Title: Akkermansia muciniphila Amuc_0886 (Transketolase central region) [B2UQI4]

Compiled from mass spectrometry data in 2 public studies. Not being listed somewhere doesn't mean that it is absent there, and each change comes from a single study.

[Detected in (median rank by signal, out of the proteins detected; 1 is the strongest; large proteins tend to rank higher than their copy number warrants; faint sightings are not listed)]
feces (Mus musculus with Bacteroides caecimuris with Akkermansia muciniphila)	rank 1300 of 3900 (1 study)

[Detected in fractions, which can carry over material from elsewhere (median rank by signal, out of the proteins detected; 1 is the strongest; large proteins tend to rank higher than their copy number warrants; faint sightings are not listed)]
cultured cells, EV-free supernatant	rank 120 of 1000 (1 study)
cultured cells, extracellular vesicles	rank 260 of 1200 (1 study)

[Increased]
added Akkermansia muciniphila vs Bacteroides caecimuris alone, in Hsp60-deleted mice — feces of gnotobiotic mice colonized with Bacteroides caecimuris — quantified only in Hsp60 deletion, +Akkermansia (n=6)

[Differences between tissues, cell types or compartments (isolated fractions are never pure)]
extracellular vesicles vs EV-free supernatant — secreted fractions of Akkermansia muciniphila culture medium — 3.9-fold lower (n=3)